== Homo sapiens KIF2C Kinesin-like protein KIF2C [Q99661] (entries 1 to 231 of 694) ==

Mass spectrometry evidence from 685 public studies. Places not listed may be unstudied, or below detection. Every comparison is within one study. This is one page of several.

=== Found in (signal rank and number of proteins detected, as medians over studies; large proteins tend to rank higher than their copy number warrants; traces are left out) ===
• cardiac organoids | rank 95 of 6600 (1 study)
• T-ALL cells | rank 390 of 7500 (1 study)
• LM2 cells | rank 510 of 7400 (1 study)
• KBM-7 cells | rank 570 of 7500 (1 study)
• SNU-C5 cells (Homo sapiens with Escherichia coli) | rank 640 of 9100 (1 study)
• SNU-C5 cells | rank 640 of 8000 (1 study)
• HEL cells | rank 570 of 5500 (1 study)
• SEM cells | rank 710 of 8100 (1 study)
• stem cell-derived cerebral organoids | rank 610 of 5600 (1 study)
• HUVEC-CS cells | rank 690 of 5900 (1 study)
• NALM-6 cells | rank 820 of 8100 (1 study)
• WaGa cells (Homo sapiens with Merkel cell polyomavirus) | rank 600 of 4200 (1 study)
• embryoid bodies | rank 850 of 7200 (1 study)
• HEL92.1.7 cells | rank 780 of 5800 (1 study)
• AC16 cells (Homo sapiens with Severe acute respiratory syndrome coronavirus 2) | rank 700 of 4400 (1 study)
• OCI cells | rank 580 of 2900 (1 study)
• K562 cells | rank 830 of 5900 (23 studies, middle half 600 to 1100)
• VL-17A cells | rank 840 of 6100 (1 study)
• K029A cells | rank 880 of 6600 (1 study)
• 1321N1 cells | rank 1100 of 11000 (1 study)
• HCT-15 cells | rank 870 of 5400 (1 study)
• Flp-In T-REx 293 cells | rank 1100 of 8300 (1 study)
• U937 cells | rank 900 of 5400 (6 studies, 530 to 1300)
• OCI-Ly1 cells | rank 1100 of 7900 (1 study)
• RC-K8 cells | rank 1100 of 7800 (1 study)
• HaCaT cells (Homo sapiens with Human alphaherpesvirus 1) | rank 970 of 5800 (1 study)
• U1 cells (Homo sapiens with Human immunodeficiency virus 1) | rank 1000 of 6400 (1 study)
• KYSE-270 cells | rank 1200 of 8300 (1 study)
• MFM223 and MDA-MB-231 cells | rank 1100 of 6900 (1 study)
• D283 Med cells | rank 1300 of 9600 (1 study)
• trophectoderm-like cells | rank 1300 of 8600 (1 study)
• UT-7 cells | rank 1100 of 5900 (1 study)
• SCC13 cells | rank 950 of 4400 (1 study)
• HAP1 cells | rank 1200 of 7000 (12 studies, middle half 920 to 1500)
• embryonic stem cells | rank 1200 of 7100 (6 studies, 1000 to 2400)
• luminal progenitor cells | rank 1100 of 5800 (1 study)
• NT2-D1 cells | rank 1000 of 4800 (1 study)
• MOLT-4 cells | rank 1100 of 5600 (2 studies, 1000 to 1200)
• MD55A3 cells | rank 1300 of 7700 (1 study)
• naive pluripotent stem cells | rank 970 of 4300 (1 study)
• H460 cells | rank 1200 of 6500 (1 study)
• U2OS cells | rank 1100 of 5400 (17 studies, middle half 910 to 1800)
• NT2 cells | rank 1200 of 6100 (2 studies, 770 to 1600)
• OECM-1 cells | rank 1300 of 6700 (1 study)
• KM12SM cells | rank 1300 of 6700 (1 study)
• JJN-3 cells | rank 1400 of 8400 (1 study)
• H9 embryonic stem cells | rank 1100 of 4600 (1 study)
• ovarian clear cell carcinoma cells | rank 1200 of 6100 (1 study)
• induced pluripotent stem cells | rank 1300 of 7000 (20 studies, middle half 1100 to 1700)
• HPAC cells | rank 1300 of 6100 (1 study)
• KG-1 cells | rank 1300 of 6000 (1 study)
• COR-L24 cells | rank 1600 of 8500 (1 study)
• lymphoma cell lines | rank 1600 of 9100 (1 study)
• RKO cells | rank 1300 of 5600 (8 studies, middle half 1100 to 1700)
• NCI-H23 cells | rank 1300 of 5400 (2 studies, 1200 to 1300)
• KARPAS-45 cells | rank 1000 of 3400 (1 study)
• SU.86.86 cells | rank 1600 of 7900 (1 study)
• SNU-423 cells | rank 1400 of 6600 (1 study)
• cancer cell lines | rank 1500 of 6900 (2 studies, 940 to 2000)
• UM-UC-3 cells | rank 1100 of 4100 (2 studies, 870 to 1400)
• T2 cells | rank 1200 of 4700 (1 study)
• AC16 cells | rank 1400 of 6500 (2 studies, 920 to 2000)
• 293T cells (Homo sapiens with Severe acute respiratory syndrome coronavirus 2) | rank 1600 of 7600 (1 study)
• PEER cells | rank 1100 of 3400 (1 study)
• HPB-ALL cells | rank 1000 of 3200 (1 study)
• HL-60 cells | rank 1400 of 5500 (4 studies, 730 to 2000)
• Huh7 cells (Homo sapiens with Severe acute respiratory syndrome coronavirus 2) | rank 1400 of 5900 (2 studies, 920 to 1900)
• fibroblasts (Homo sapiens with Murine respirovirus) | rank 1600 of 7300 (1 study)
• 293T cells | rank 1600 of 7600 (1 study)
• SKM-1 cells | rank 1400 of 6000 (1 study)
• THP-1 cells (Homo sapiens with Semliki Forest virus) | rank 1300 of 4900 (1 study)
• SK-MEL-28 cells | rank 2000 of 11000 (1 study)
• iPS cells | rank 1100 of 3400 (5 studies, 980 to 1600)
• PL-21 cells | rank 1400 of 5700 (1 study)
• TEX cells | rank 1600 of 6800 (1 study)
• Hep3B2.1-7 cells | rank 1500 of 6600 (1 study)
• SET-2 cells | rank 1500 of 5900 (1 study)
• HLE-B3 cells | rank 1300 of 4600 (1 study)
• renal proximal tubular epithelial cells (Homo sapiens with BK polyomavirus) | rank 1700 of 7500 (1 study)
• P12-ICHIKAWA cells | rank 1100 of 3300 (1 study)
• SaOS-2 cells | rank 1600 of 7000 (1 study)
• NCI-H660 cells | rank 1900 of 9500 (1 study)
• A673 cells | rank 1500 of 5900 (2 studies, 910 to 2100)
• ML-2 cells | rank 1500 of 5800 (1 study)
• MDA-MB-468 cells | rank 1500 of 5600 (5 studies, 1300 to 1800)
• MO3.13 cells | rank 960 of 2400 (2 studies, 820 to 1100)
• Jurkat cells | rank 1500 of 5900 (18 studies, middle half 1200 to 1800)
• BLM cells | rank 1700 of 7700 (1 study)
• THP-1 cells | rank 1500 of 5500 (14 studies, middle half 1200 to 2100)
• JHOC-5 cells | rank 1600 of 6900 (2 studies, 1600 to 1700)
• Ramos cells | rank 1500 of 5500 (4 studies, 1100 to 2300)
• KM12 cells | rank 1500 of 5500 (2 studies, 610 to 2300)
• Ewing sarcoma cells | rank 1700 of 7300 (1 study)
• GP2d cells | rank 1600 of 6200 (1 study)
• NCI-H929 cells | rank 1900 of 8500 (1 study)
• LP-1 cells | rank 1800 of 8100 (1 study)
• HEK293 Flp-In cells | rank 1900 of 8400 (1 study)
• PLB-985 cells | rank 1600 of 5900 (1 study)
• Mast97 cells | rank 1900 of 8700 (1 study)
• SK-N-BE(2) cells (Homo sapiens with Human alphaherpesvirus 3) | rank 1500 of 5600 (1 study)
• Burkitt lymphoma tumor | rank 1400 of 4900 (1 study)
• BE(2)-C cells | rank 1800 of 7400 (1 study)
• TIG-3 cells | rank 1700 of 6700 (1 study)
• CCRF-CEM cells | rank 1300 of 3600 (1 study)
• SW480 cells | rank 1800 of 6900 (7 studies, 960 to 2800)
• LS1034 cells | rank 1900 of 7900 (1 study)
• Patu-T cells | rank 1100 of 2800 (1 study)
• MOLT-16 cells | rank 1300 of 3400 (1 study)
• T cells | rank 1400 of 4400 (3 studies, 1400 to 1700)
• bladder cancer cell lines | rank 1500 of 4900 (1 study)
• SD-1 cells | rank 1600 of 5700 (1 study)
• HEK293T cells (Homo sapiens with Severe acute respiratory syndrome coronavirus 2) | rank 1600 of 5200 (1 study)
• MelJuSo cells | rank 1800 of 6700 (1 study)
• ERα-CALUX cells | rank 1500 of 4700 (1 study)
• BEAS-2B cells | rank 1600 of 5200 (2 studies)
• HK-2 cells (Homo sapiens with Severe acute respiratory syndrome coronavirus 2) | rank 1500 of 4300 (1 study)
• KG-1a cells | rank 1700 of 6000 (1 study)
• acute myeloid leukemia cells | rank 1500 of 4300 (1 study)
• A1847 cells | rank 1500 of 4400 (1 study)
• pluripotent stem cells | rank 1700 of 5600 (1 study)
• renal proximal tubular epithelial cells | rank 1900 of 7500 (1 study)
• SK-MEL-2 cells | rank 1800 of 6600 (1 study)
• EGI-1 cells | rank 1700 of 5800 (1 study)
• LPS141 cells | rank 1800 of 6600 (1 study)
• RS4;11 cells | rank 1700 of 5800 (1 study)
• KCNR cells | rank 2100 of 8700 (1 study)
• 1BR3-hTERT cells | rank 2000 of 7400 (1 study)
• SIG-M5 cells | rank 1800 of 5800 (1 study)
• BeWo b30 cells | rank 1500 of 4000 (1 study)
• CD4+ T cells | rank 2000 of 7700 (2 studies, 1900 to 2200)
• triple-negative breast cancer cells | rank 1100 of 2300 (1 study)
• SKOV3-IP1 cells | rank 1900 of 6300 (1 study)
• HCT116 cells | rank 1800 of 5800 (27 studies, middle half 1300 to 2200)
• ES-2 cells | rank 1600 of 4800 (1 study)
• HT-1080 cells | rank 1900 of 6200 (4 studies, 1500 to 2600)
• colon cancer cells | rank 1900 of 6100 (1 study)
• LOUCY cells | rank 1400 of 3600 (1 study)
• ChiPS4 cells | rank 1500 of 3900 (1 study)
• SK-MEL-147 cells | rank 2100 of 8000 (1 study)
• HaCaT cells | rank 2200 of 8400 (3 studies, 790 to 2800)
• osteosarcoma cells | rank 2000 of 7100 (1 study)
• prostate cancer cells | rank 1800 of 5800 (2 studies, 930 to 2800)
• BT-549 cells | rank 2000 of 7000 (3 studies, 1900 to 2600)
• RPTEC/TERT1 cells | rank 1500 of 4000 (1 study)
• Kasumi-1 cells | rank 1700 of 4500 (3 studies, 1600 to 2000)
• Panc 10.05 cells | rank 1800 of 5500 (1 study)
• MDA-MB-231-LM2 cells | rank 1800 of 5600 (1 study)
• head and neck squamous cell carcinoma tumor | rank 2400 of 9200 (1 study)
• LX-2 cells | rank 2100 of 7300 (2 studies, 1400 to 2800)
• iPSC-derived cardiac cells | rank 2100 of 6800 (1 study)
• OCI-AML5 cells | rank 1900 of 5900 (1 study)
• MDA-MB-231 cells | rank 1700 of 4800 (30 studies, middle half 1100 to 2100)
• NCI-H1568 cells | rank 2100 of 7200 (1 study)
• LS180 cells | rank 2600 of 11000 (1 study)
• ALL-SIL cells | rank 1400 of 3300 (1 study)
• foreskin fibroblasts | rank 2100 of 7200 (1 study)
• fibroblasts | rank 2200 of 7300 (3 studies, 1600 to 3400)
• A431/CCKBR cells | rank 1500 of 3500 (1 study)
• BT-20 cells | rank 2300 of 8100 (1 study)
• testis | rank 1900 of 5700 (1 study)
• cultured cancer cells | rank 2300 of 8300 (1 study)
• iPSC-derived cardiomyocyte differentiation culture | rank 1700 of 4400 (1 study)
• MM6 cells | rank 2000 of 5900 (1 study)
• vertebra bone marrow | rank 1900 of 5400 (1 study)
• RD cells (Homo sapiens with Enterovirus A71) | rank 1300 of 2600 (1 study)
• SUP-T1 cells | rank 1400 of 3100 (1 study)
• urothelial cells (Homo sapiens with BK polyomavirus) | rank 2200 of 7500 (1 study)
• Panc-1 cells | rank 2000 of 6200 (6 studies, 1400 to 2400)
• C1R cells | rank 1200 of 2200 (1 study)
• JeKo-1 cells | rank 1900 of 5500 (1 study)
• RPMI-8226 cells | rank 2100 of 6200 (2 studies, 1300 to 2800)
• 143B cells | rank 1800 of 4500 (1 study)
• PeTa cells | rank 1600 of 3700 (1 study)
• glioma stem cells | rank 2200 of 7000 (3 studies, 2200 to 2800)
• KMS-34 cells | rank 1800 of 4700 (1 study)
• OV81.2 cells | rank 2200 of 7200 (1 study)
• LNCaP-abl cells | rank 1100 of 1900 (1 study)
• KM12C cells | rank 2200 of 6800 (1 study)
• cancer-associated fibroblasts | rank 2100 of 6400 (1 study)
• Ishikawa cells | rank 2000 of 5400 (2 studies, 1900 to 2000)
• SK-BR-3 cells | rank 2000 of 5700 (2 studies, 1500 to 2600)
• SW620 cells | rank 2200 of 6700 (4 studies, 1400 to 2200)
• SW1990 cells | rank 2300 of 7000 (1 study)
• SK-MEL-239 cells | rank 1900 of 4700 (1 study)
• H441 cells | rank 2400 of 7700 (2 studies, 2200 to 2500)
• OCI-AML3 cells | rank 2000 of 5200 (2 studies, 1700 to 2200)
• KM12L4a cells | rank 2000 of 5600 (1 study)
• neural stem cells | rank 2500 of 8400 (2 studies, 2400 to 2600)
• neuroblastoma cells | rank 1700 of 3800 (1 study)
• OCI-AML2 cells | rank 2000 of 5200 (2 studies, 1700 to 2200)
• WPMY-1 cells | rank 1500 of 3100 (1 study)
• giant cell tumor of bone cells | rank 2300 of 7000 (1 study)
• HMC3 cells | rank 2500 of 8100 (2 studies, 2300 to 2600)
• HMy2.C1R cells | rank 2400 of 7700 (1 study)
• NB4 cells | rank 1900 of 4900 (2 studies, 1400 to 2500)
• urothelial cells | rank 2400 of 7500 (1 study)
• OVSAHO cells | rank 2000 of 5000 (1 study)
• placenta barrier model | rank 2400 of 7200 (1 study)
• EOL-1 cells | rank 2100 of 5900 (1 study)
• HEK293 cells | rank 2200 of 6400 (39 studies, middle half 1700 to 2900)
• 2102Ep cells | rank 1600 of 3200 (1 study)
• BJ-5ta cells | rank 2200 of 6400 (1 study)
• A431 cells | rank 2500 of 8000 (2 studies, 2200 to 2800)
• MIA PaCa-2 cells | rank 2200 of 6100 (9 studies, middle half 1400 to 2800)
• MOLM-13 cells | rank 2100 of 5800 (3 studies, 950 to 2200)
• U251 cells | rank 2300 of 6600 (2 studies, 1500 to 3100)
• Mono-Mac-6 cells | rank 2200 of 6000 (1 study)
• tumor pericytes | rank 2100 of 5600 (1 study)
• HEK293T cells | rank 2200 of 5800 (34 studies, middle half 1600 to 2600)
• Hs 578T cells | rank 2100 of 5600 (2 studies, 1600 to 2700)
• MAST109 cells | rank 2700 of 8700 (1 study)
• H4 cells | rank 2000 of 5100 (1 study)
• iPSC-derived neurons | rank 2300 of 6300 (2 studies, 1500 to 3000)
• HT-29 cells | rank 2500 of 7500 (5 studies, 1100 to 3300)
• HSB-2 cells | rank 1700 of 3300 (1 study)
• ABC-1 cells | rank 1700 of 3300 (1 study)
• SK-N-BE(2) cells | rank 2300 of 6600 (2 studies, 1800 to 2800)
• 2-cell embryo | rank 2200 of 6100 (1 study)
• HSC-6 cells | rank 1600 of 3200 (1 study)
• HFFF-TERT fibroblasts (Homo sapiens with Vaccinia virus) | rank 2400 of 6900 (2 studies, 2100 to 2700)
• cultured breast cell line | rank 2400 of 6900 (1 study)
• A375 cells | rank 2300 of 6100 (11 studies, middle half 1900 to 3100)
• cerebral organoids | rank 2200 of 5400 (3 studies, 1900 to 5000)
• PC-3 and PC-3M cells | rank 1500 of 2600 (1 study)
• podocytes | rank 1600 of 2900 (1 study)
• lymphoblastoid cells | rank 1800 of 3600 (2 studies)
• MV4-11 cells | rank 2400 of 6300 (6 studies, 1700 to 2900)
• pancreatic cancer cells | rank 2600 of 7000 (2 studies, 2000 to 3200)
• neural progenitor cells | rank 2600 of 7300 (3 studies, 2300 to 4000)
• SH-SY5Y cells | rank 2800 of 8000 (10 studies, middle half 2200 to 3300)
• Flp-In 293 cells | rank 2700 of 7700 (1 study)